Homo sapiens SPINT3, Kunitz-type protease inhibitor 3

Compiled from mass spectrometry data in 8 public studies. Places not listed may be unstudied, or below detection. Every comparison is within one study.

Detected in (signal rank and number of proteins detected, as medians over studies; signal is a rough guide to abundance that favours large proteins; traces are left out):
* seminal plasma | rank 32 of 780 (1 study)
* semen | rank 190 of 1300 (2 studies, 35 to 350)
* sperm | rank 360 of 2600 (7 studies, 160 to 760)